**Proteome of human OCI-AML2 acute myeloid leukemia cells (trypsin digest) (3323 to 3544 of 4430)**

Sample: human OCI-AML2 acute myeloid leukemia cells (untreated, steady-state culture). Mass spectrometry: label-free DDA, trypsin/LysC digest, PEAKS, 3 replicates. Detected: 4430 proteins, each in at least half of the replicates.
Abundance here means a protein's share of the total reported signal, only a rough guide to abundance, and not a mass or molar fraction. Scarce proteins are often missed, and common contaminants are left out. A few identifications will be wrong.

Ubiquitin-associated protein 1 (UBAP1) [Q9NZ09]: 8.3 ppm; Eukaryotic translation initiation factor 4E type 2 (EIF4E2) [O60573]: 8.3 ppm, found in 2 of 3; Cytochrome b5 reductase 4 (CYB5R4) [Q7L1T6]: 8.3 ppm; Lysine-specific demethylase 5B (KDM5B) [Q9UGL1]: 8.3 ppm, found in 2 of 3; Mediator of RNA polymerase II transcription subunit 20 (MED20) [Q9H944]: 8.3 ppm; Septin-6 (SEPTIN6) [Q14141]: 8.3 ppm, found in 2 of 3; BLOC-1-related complex subunit 5 (BORCS5) [Q969J3]: 8.3 ppm; Mitogen-activated protein kinase kinase kinase 7 (MAP3K7) [O43318]: 8.2 ppm, found in 2 of 3; Protein O-glucosyltransferase 1 (POGLUT1) [Q8NBL1]: 8.2 ppm, found in 2 of 3.
MICOS complex subunit MIC60 (IMMT) [Q16891]: 8.2 ppm, found in 2 of 3; Carnosine N-methyltransferase (CARNMT1) [Q8N4J0]: 8.2 ppm, found in 2 of 3; Protein MMS22-like (MMS22L) [Q6ZRQ5]: 8.2 ppm, found in 2 of 3; ADP-ribosylation factor GTPase-activating protein 3 (ARFGAP3) [Q9NP61]: 8.2 ppm; Histone deacetylase complex subunit SAP30 (SAP30) [O75446]: 8.2 ppm; M-phase phosphoprotein 8 (MPHOSPH8) [Q99549]: 8.2 ppm; Serine/threonine-protein kinase VRK3 (VRK3) [Q8IV63]: 8.2 ppm; Zinc finger protein 865 (ZNF865) [P0CJ78]: 8.2 ppm, found in 2 of 3; Palmitoyltransferase ZDHHC13 (ZDHHC13) [Q8IUH4]: 8.2 ppm.
EMILIN-2 (EMILIN2) [Q9BXX0]: 8.2 ppm; Zinc finger CCCH-type with G patch domain-containing protein (ZGPAT) [Q8N5A5]: 8.2 ppm, found in 2 of 3; Ethanolamine-phosphate cytidylyltransferase (PCYT2) [Q99447]: 8.2 ppm; Protein phosphatase 1 regulatory subunit 27 (PPP1R27) [Q86WC6]: 8.1 ppm, found in 2 of 3; Squalene synthase (FDFT1) [P37268]: 8.1 ppm; Cerebral cavernous malformations 2 protein (CCM2) [Q9BSQ5]: 8.1 ppm; Serine/threonine-protein kinase MARK2 (MARK2) [Q7KZI7]: 8.1 ppm; Transcriptional adapter 1 (TADA1) [Q96BN2]: 8.1 ppm; Phospholipid scramblase 1 (PLSCR1) [O15162]: 8.1 ppm.
Pre-mRNA-splicing factor ISY1 homolog (ISY1) [Q9ULR0]: 8 ppm, found in 2 of 3; Large ribosomal subunit protein uL23m (MRPL23) [Q16540]: 8 ppm, found in 2 of 3; Serine/threonine-protein phosphatase 6 regulatory ankyrin repeat subunit A (ANKRD28) [O15084]: 8 ppm, found in 2 of 3; S-adenosylhomocysteine hydrolase-like protein 1 (AHCYL1) [O43865]: 8 ppm, found in 2 of 3; Histone H1.1 (H1-1) [Q02539]: 8 ppm, found in 2 of 3; Proton-activated chloride channel (PACC1) [Q9H813]: 8 ppm, found in 2 of 3; Amyloid beta precursor like protein 2 (APLP2) [Q06481]: 8 ppm, found in 2 of 3; E3 ubiquitin-protein ligase UBR1 (UBR1) [Q8IWV7]: 8 ppm; Matrix metalloproteinase-14 (MMP14) [P50281]: 8 ppm.
BCL-6 corepressor-like protein 1 (BCORL1) [Q5H9F3]: 8 ppm; Selenocysteine-specific elongation factor (EEFSEC) [P57772]: 8 ppm, found in 2 of 3; Integrator complex subunit 14 (INTS14) [Q96SY0]: 8 ppm, found in 2 of 3; Long-chain fatty acid transport protein 2 (SLC27A2) [O14975]: 7.9 ppm, found in 2 of 3; Transcription initiation factor TFIID subunit 6 (TAF6) [P49848]: 7.9 ppm, found in 2 of 3; Gem-associated protein 6 (GEMIN6) [Q8WXD5]: 7.9 ppm, found in 2 of 3; Prostaglandin reductase 3 (PTGR3) [Q8N4Q0]: 7.9 ppm, found in 2 of 3; Steroid receptor RNA activator 1 (SRA1) [Q9HD15]: 7.9 ppm; Histone acetyltransferase p300 (EP300) [Q09472]: 7.9 ppm.
Phosphatidylinositol 3,4,5-trisphosphate 3-phosphatase and dual-specificity protein phosphatase PTEN (PTEN) [P60484]: 7.9 ppm, found in 2 of 3; Pleckstrin homology domain-containing family A member 2 (PLEKHA2) [Q9HB19]: 7.8 ppm, found in 2 of 3; Negative elongation factor E (NELFE) [P18615]: 7.8 ppm; Vesicle-associated membrane protein-associated protein B/C (VAPB) [O95292]: 7.8 ppm; Dephospho-CoA kinase domain-containing protein (DCAKD) [Q8WVC6]: 7.8 ppm, found in 2 of 3; Structural maintenance of chromosomes protein 6 (SMC6) [Q96SB8]: 7.8 ppm; E3 ubiquitin-protein ligase TRIM32 (TRIM32) [Q13049]: 7.8 ppm; Glutamyl-tRNA(Gln) amidotransferase subunit C, mitochondrial (GATC) [O43716]: 7.8 ppm, found in 2 of 3; Polyglutamine-binding protein 1 (PQBP1) [O60828]: 7.8 ppm, found in 2 of 3.
Vacuolar protein sorting-associated protein 4A (VPS4A) [Q9UN37]: 7.8 ppm; ATP-dependent 6-phosphofructokinase, platelet type (PFKP) [Q01813]: 7.8 ppm, found in 2 of 3; Succinate dehydrogenase assembly factor 4, mitochondrial (SDHAF4) [Q5VUM1]: 7.8 ppm, found in 2 of 3; Protein unc-93 homolog B1 (UNC93B1) [Q9H1C4]: 7.8 ppm; E3 ubiquitin-protein ligase RNF31 (RNF31) [Q96EP0]: 7.8 ppm; Peroxisomal membrane protein PEX16 (PEX16) [Q9Y5Y5]: 7.7 ppm, found in 2 of 3; Glycerol-3-phosphate acyltransferase 4 (GPAT4) [Q86UL3]: 7.7 ppm; Probable ATP-dependent RNA helicase DHX40 (DHX40) [Q8IX18]: 7.7 ppm, found in 2 of 3; FAD synthase (FLAD1) [Q8NFF5]: 7.7 ppm, found in 2 of 3.
Ubiquinone biosynthesis O-methyltransferase, mitochondrial (COQ3) [Q9NZJ6]: 7.7 ppm, found in 2 of 3; Receptor-type tyrosine-protein phosphatase epsilon (PTPRE) [P23469]: 7.7 ppm; Large ribosomal subunit protein mL54 (MRPL54) [Q6P161]: 7.7 ppm; Glutathione S-transferase 3, mitochondrial (MGST3) [O14880]: 7.7 ppm, found in 2 of 3; Biogenesis of lysosome-related organelles complex 1 subunit 5 (BLOC1S5) [Q8TDH9]: 7.7 ppm; Acyl-CoA (8-3)-desaturase (FADS1) [O60427]: 7.6 ppm; Mitochondrial Rho GTPase 1 (RHOT1) [Q8IXI2]: 7.6 ppm; Serine/threonine-protein phosphatase CPPED1 (CPPED1) [Q9BRF8]: 7.6 ppm; 2-(3-amino-3-carboxypropyl)histidine synthase subunit 1 (DPH1) [Q9BZG8]: 7.6 ppm.
Dolichyl-diphosphooligosaccharide--protein glycosyltransferase subunit MAGT1 (MAGT1) [Q9H0U3]: 7.6 ppm, found in 2 of 3; GTPase Era, mitochondrial (ERAL1) [O75616]: 7.6 ppm; Glutathione S-transferase C-terminal domain-containing protein (GSTCD) [Q8NEC7]: 7.6 ppm; Sphingomyelin phosphodiesterase 2 (SMPD2) [O60906]: 7.6 ppm; MICOS complex subunit MIC13 (MICOS13) [Q5XKP0]: 7.6 ppm, found in 2 of 3; Heat shock factor-binding protein 1 (HSBP1) [O75506]: 7.6 ppm, found in 2 of 3; V-type proton ATPase 116 kDa subunit a 1 (ATP6V0A1) [Q93050]: 7.6 ppm, found in 2 of 3; Zinc transporter ZIP11 (SLC39A11) [Q8N1S5]: 7.6 ppm, found in 2 of 3; ATP synthase mitochondrial F1 complex assembly factor 1 (ATPAF1) [Q5TC12]: 7.5 ppm, found in 2 of 3.
G2/mitotic-specific cyclin-B1 (CCNB1) [P14635]: 7.5 ppm, found in 2 of 3; Mitogen-activated protein kinase 9 (MAPK9) [P45984]: 7.5 ppm; Kinetochore-associated protein NSL1 homolog (NSL1) [Q96IY1]: 7.5 ppm; ELKS/Rab6-interacting/CAST family member 1 (ERC1) [Q8IUD2]: 7.5 ppm; Radical S-adenosyl methionine domain-containing protein 1, mitochondrial (RSAD1) [Q9HA92]: 7.5 ppm; Protein FAM98A (FAM98A) [Q8NCA5]: 7.5 ppm, found in 2 of 3; PIH1 domain-containing protein 1 (PIH1D1) [Q9NWS0]: 7.5 ppm, found in 2 of 3; Probable ATP-dependent RNA helicase DDX59 (DDX59) [Q5T1V6]: 7.5 ppm; WD repeat-containing protein 81 (WDR81) [Q562E7]: 7.5 ppm.
tRNA wybutosine-synthesizing protein 4 (LCMT2) [O60294]: 7.5 ppm; Proline-rich protein 3 (PRR3) [P79522]: 7.4 ppm; Trafficking protein particle complex subunit 1 (TRAPPC1) [Q9Y5R8]: 7.4 ppm, found in 2 of 3; Bone morphogenetic protein 8B (BMP8B) [P34820]: 7.4 ppm; Bromodomain-containing protein 7 (BRD7) [Q9NPI1]: 7.4 ppm, found in 2 of 3; Receptor expression-enhancing protein 5 (REEP5) [Q00765]: 7.4 ppm; Small EDRK-rich factor 2 (SERF2) [P84101]: 7.4 ppm; Galactose-1-phosphate uridylyltransferase (GALT) [P07902]: 7.4 ppm, found in 2 of 3; Activity-dependent neuroprotector homeobox protein 2 (ADNP2) [Q6IQ32]: 7.4 ppm.
Echinoderm microtubule-associated protein-like 3 (EML3) [Q32P44]: 7.4 ppm; Zinc finger protein 511 (ZNF511) [Q8NB15]: 7.4 ppm; Fragile X messenger ribonucleoprotein 1 (FMR1) [Q06787]: 7.3 ppm; Ubiquitin carboxyl-terminal hydrolase 32 (USP32) [Q8NFA0]: 7.3 ppm; Myotubularin (MTM1) [Q13496]: 7.3 ppm; Podocalyxin (PODXL) [O00592]: 7.3 ppm, found in 2 of 3; Transmembrane protein 223 (TMEM223) [A0PJW6]: 7.3 ppm; Chromobox protein homolog 8 (CBX8) [Q9HC52]: 7.3 ppm; Prolyl 3-hydroxylase OGFOD1 (OGFOD1) [Q8N543]: 7.3 ppm.
Glutamine synthetase (GLUL) [P15104]: 7.3 ppm; Zinc finger protein with KRAB and SCAN domains 8 (ZKSCAN8) [Q15776]: 7.3 ppm; TRIO and F-actin-binding protein (TRIOBP) [Q9H2D6]: 7.2 ppm; Ubiquitin carboxyl-terminal hydrolase 3 (USP3) [Q9Y6I4]: 7.2 ppm, found in 2 of 3; Dual specificity protein kinase CLK3 (CLK3) [P49761]: 7.2 ppm; Serine/threonine-protein kinase PLK1 (PLK1) [P53350]: 7.2 ppm; Zinc finger protein-like 1 (ZFPL1) [O95159]: 7.2 ppm; GA-binding protein subunit beta-1 (GABPB1) [Q06547]: 7.2 ppm, found in 2 of 3; Protein PRRC1 (PRRC1) [Q96M27]: 7.2 ppm, found in 2 of 3.
Serine/threonine-protein kinase VRK2 (VRK2) [Q86Y07]: 7.2 ppm; 3-hydroxyisobutyryl-CoA hydrolase, mitochondrial (HIBCH) [Q6NVY1]: 7.2 ppm; Zinc finger protein 292 (ZNF292) [O60281]: 7.2 ppm; Iron-sulfur cluster assembly factor IBA57, mitochondrial (IBA57) [Q5T440]: 7.2 ppm, found in 2 of 3; Signal transducing adapter molecule 2 (STAM2) [O75886]: 7.2 ppm, found in 2 of 3; MHC class II regulatory factor RFX1 (RFX1) [P22670]: 7.1 ppm; Lysosomal acid phosphatase (ACP2) [P11117]: 7.1 ppm; LYR motif-containing protein 2 (LYRM2) [Q9NU23]: 7.1 ppm; ATP-dependent DNA helicase Q5 (RECQL5) [O94762]: 7.1 ppm.
Activating signal cointegrator 1 (TRIP4) [Q15650]: 7.1 ppm; Translation initiation factor IF-2, mitochondrial (MTIF2) [P46199]: 7.1 ppm; Lysosome membrane protein 2 (SCARB2) [Q14108]: 7.1 ppm; Vacuolar protein sorting-associated protein 45 (VPS45) [Q9NRW7]: 7.1 ppm; CKLF-like MARVEL transmembrane domain-containing protein 6 (CMTM6) [Q9NX76]: 7.1 ppm; Sorting nexin-9 (SNX9) [Q9Y5X1]: 7.1 ppm; Damage-control phosphatase ARMT1 (ARMT1) [Q9H993]: 7.1 ppm; Protein MEMO1 (MEMO1) [Q9Y316]: 7.1 ppm, found in 2 of 3; Histone RNA hairpin-binding protein (SLBP) [Q14493]: 7.1 ppm.
Histone deacetylase 4 (HDAC4) [P56524]: 7.1 ppm, found in 2 of 3; Tyrosyl-DNA phosphodiesterase 1 (TDP1) [Q9NUW8]: 7.1 ppm, found in 2 of 3; DNA mismatch repair protein Mlh1 (MLH1) [P40692]: 7.1 ppm; Ubiquinone biosynthesis monooxygenase COQ6, mitochondrial (COQ6) [Q9Y2Z9]: 7.1 ppm; WD repeat-containing protein 48 (WDR48) [Q8TAF3]: 7.1 ppm; Protein spinster homolog 1 (SPNS1) [Q9H2V7]: 7 ppm, found in 2 of 3; Putative Polycomb group protein ASXL2 (ASXL2) [Q76L83]: 7 ppm; Ester hydrolase C11orf54 (C11orf54) [Q9H0W9]: 7 ppm, found in 2 of 3; Vitamin K epoxide reductase complex subunit 1-like protein 1 (VKORC1L1) [Q8N0U8]: 7 ppm, found in 2 of 3.
Guanine nucleotide exchange factor VAV2 (VAV2) [P52735]: 7 ppm, found in 2 of 3; 1-acyl-sn-glycerol-3-phosphate acyltransferase beta (AGPAT2) [O15120]: 7 ppm; Ashwin (C2orf49) [Q9BVC5]: 7 ppm; Methionine synthase (MTR) [Q99707]: 7 ppm; Four and a half LIM domains protein 1 (FHL1) [Q13642]: 7 ppm; Small ribosomal subunit protein bS21m (MRPS21) [P82921]: 7 ppm, found in 2 of 3; Gem-associated protein 2 (GEMIN2) [O14893]: 7 ppm, found in 2 of 3; Structure-specific endonuclease subunit SLX4 (SLX4) [Q8IY92]: 7 ppm; Lysine-specific demethylase 2B (KDM2B) [Q8NHM5]: 7 ppm.
GATOR2 complex protein MIOS (MIOS) [Q9NXC5]: 7 ppm, found in 2 of 3; Enoyl-[acyl-carrier-protein] reductase, mitochondrial (MECR) [Q9BV79]: 6.9 ppm, found in 2 of 3; Insulin receptor (INSR) [P06213]: 6.9 ppm; Dynactin subunit 4 (DCTN4) [Q9UJW0]: 6.9 ppm, found in 2 of 3; EH domain-binding protein 1-like protein 1 (EHBP1L1) [Q8N3D4]: 6.9 ppm; Heme A synthase COX15 (COX15) [Q7KZN9]: 6.9 ppm; Docking protein 2 (DOK2) [O60496]: 6.9 ppm; N-alpha-acetyltransferase 20 (NAA20) [P61599]: 6.9 ppm, found in 2 of 3; Mediator of RNA polymerase II transcription subunit 31 (MED31) [Q9Y3C7]: 6.9 ppm.
Endoplasmic reticulum membrane protein complex subunit 7 (EMC7) [Q9NPA0]: 6.9 ppm; Cyclin-dependent kinases regulatory subunit 1 (CKS1B) [P61024]: 6.9 ppm, found in 2 of 3; Zinc finger MYM-type protein 3 (ZMYM3) [Q14202]: 6.9 ppm; LIM domain-binding protein 1 (LDB1) [Q86U70]: 6.8 ppm, found in 2 of 3; E2F-associated phosphoprotein (EAPP) [Q56P03]: 6.8 ppm; Solute carrier family 35 member F6 (SLC35F6) [Q8N357]: 6.8 ppm, found in 2 of 3; Mediator of RNA polymerase II transcription subunit 27 (MED27) [Q6P2C8]: 6.8 ppm; Deoxyribonuclease TATDN3 (TATDN3) [Q17R31]: 6.8 ppm, found in 2 of 3; Protein ZNRD2 (ZNRD2) [O60232]: 6.8 ppm.
Leukocyte surface antigen CD53 (CD53) [P19397]: 6.8 ppm, found in 2 of 3; GH3 domain-containing protein (GHDC) [Q8N2G8]: 6.8 ppm, found in 2 of 3; Disintegrin and metalloproteinase domain-containing protein 9 (ADAM9) [Q13443]: 6.8 ppm; Polyhomeotic-like protein 3 (PHC3) [Q8NDX5]: 6.8 ppm; Protein NipSnap homolog 2 (NIPSNAP2) [O75323]: 6.8 ppm; Phenylalanine--tRNA ligase, mitochondrial (FARS2) [O95363]: 6.8 ppm; Coiled-coil domain-containing protein 134 (CCDC134) [Q9H6E4]: 6.8 ppm, found in 2 of 3; CD59 glycoprotein (CD59) [P13987]: 6.8 ppm; Protein SREK1IP1 (SREK1IP1) [Q8N9Q2]: 6.7 ppm.
SPRY domain-containing protein 4 (SPRYD4) [Q8WW59]: 6.7 ppm, found in 2 of 3; Phosphatidylinositol 4-kinase beta (PI4KB) [Q9UBF8]: 6.7 ppm; Mitochondrial mRNA pseudouridine synthase RPUSD3 (RPUSD3) [Q6P087]: 6.7 ppm; Translational activator of cytochrome c oxidase 1 (TACO1) [Q9BSH4]: 6.7 ppm, found in 2 of 3; FAD-dependent oxidoreductase domain-containing protein 1 (FOXRED1) [Q96CU9]: 6.7 ppm, found in 2 of 3; Uveal autoantigen with coiled-coil domains and ankyrin repeats (UACA) [Q9BZF9]: 6.7 ppm, found in 2 of 3; Carbohydrate sulfotransferase 11 (CHST11) [Q9NPF2]: 6.7 ppm, found in 2 of 3; Perilipin-2 (PLIN2) [Q99541]: 6.7 ppm, found in 2 of 3; Zinc finger protein 428 (ZNF428) [Q96B54]: 6.7 ppm.
Acyl-CoA 6-desaturase (FADS2) [O95864]: 6.7 ppm; Sarcoplasmic reticulum histidine-rich calcium-binding protein (HRC) [P23327]: 6.7 ppm; Phosphorylase b kinase regulatory subunit beta (PHKB) [Q93100]: 6.7 ppm, found in 2 of 3; Peptide-N(4)-(N-acetyl-beta-glucosaminyl)asparagine amidase (NGLY1) [Q96IV0]: 6.6 ppm; Proline-rich protein 14 (PRR14) [Q9BWN1]: 6.6 ppm; Testisin (PRSS21) [Q9Y6M0]: 6.6 ppm; Pre-mRNA-splicing factor CWC25 homolog (CWC25) [Q9NXE8]: 6.6 ppm, found in 2 of 3; Integrator complex subunit 10 (INTS10) [Q9NVR2]: 6.6 ppm; HCLS1-binding protein 3 (HS1BP3) [Q53T59]: 6.6 ppm, found in 2 of 3.
Conserved oligomeric Golgi complex subunit 2 (COG2) [Q14746]: 6.6 ppm, found in 2 of 3; NF-kappa-B essential modulator (IKBKG) [Q9Y6K9]: 6.6 ppm, found in 2 of 3; Ena/VASP-like protein (EVL) [Q9UI08]: 6.6 ppm; Glycogen synthase kinase-3 alpha (GSK3A) [P49840]: 6.6 ppm, found in 2 of 3; Thioredoxin-like protein 4A (TXNL4A) [P83876]: 6.6 ppm; Asparaginyl-tRNA synthetase (NARS2) [Q96I59]: 6.6 ppm; Tumor protein p53-inducible protein 11 (TP53I11) [O14683]: 6.6 ppm, found in 2 of 3; AP-1 complex subunit sigma-2 (AP1S2) [P56377]: 6.6 ppm, found in 2 of 3; Mediator of RNA polymerase II transcription subunit 21 (MED21) [Q13503]: 6.5 ppm, found in 2 of 3.
Surfeit locus protein 1 (SURF1) [Q15526]: 6.5 ppm, found in 2 of 3; DNA-directed RNA polymerase III subunit RPC6 (POLR3F) [Q9H1D9]: 6.5 ppm; Glycerophosphocholine phosphodiesterase GPCPD1 (GPCPD1) [Q9NPB8]: 6.5 ppm, found in 2 of 3; Pirin (PIR) [O00625]: 6.5 ppm, found in 2 of 3; Retinoic acid-induced protein 1 (RAI1) [Q7Z5J4]: 6.5 ppm, found in 2 of 3; Nonsense-mediated mRNA decay factor SMG9 (SMG9) [Q9H0W8]: 6.5 ppm, found in 2 of 3; Glucosamine 6-phosphate N-acetyltransferase (GNPNAT1) [Q96EK6]: 6.5 ppm, found in 2 of 3; AF4/FMR2 family member 3 (AFF3) [P51826]: 6.5 ppm, found in 2 of 3; Ras and Rab interactor-like protein (RINL) [Q6ZS11]: 6.5 ppm, found in 2 of 3.
Ubiquitin-like domain-containing CTD phosphatase 1 (UBLCP1) [Q8WVY7]: 6.5 ppm, found in 2 of 3; Mediator of RNA polymerase II transcription subunit 24 (MED24) [O75448]: 6.5 ppm, found in 2 of 3; Peroxisomal membrane protein 11B (PEX11B) [O96011]: 6.4 ppm, found in 2 of 3; Cohesin subunit SA-1 (STAG1) [Q8WVM7]: 6.4 ppm; Protein HEXIM1 (HEXIM1) [O94992]: 6.4 ppm, found in 2 of 3; Transient receptor potential cation channel subfamily M member 2 (TRPM2) [O94759]: 6.4 ppm.